GUK1 Guanylate kinase, Canis lupus [F1PTF0]

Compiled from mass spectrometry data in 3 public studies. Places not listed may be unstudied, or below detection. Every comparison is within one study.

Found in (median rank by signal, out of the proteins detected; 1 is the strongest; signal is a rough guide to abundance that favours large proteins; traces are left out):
• endothelial colony-forming cells  #3300 of 7200 (1 study)

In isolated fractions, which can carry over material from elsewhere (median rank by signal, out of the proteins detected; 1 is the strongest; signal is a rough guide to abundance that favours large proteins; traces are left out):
• jejunum, mucus  #980 of 3500 (1 study)

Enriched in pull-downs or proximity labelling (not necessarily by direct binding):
• streptavidin pull-downs of APEX2 proximity-labelled proteins from MDCK-II cells; Pals1-APEX2-EGFP (0 min) vs NES-APEX2 control: 3.1x (n=4)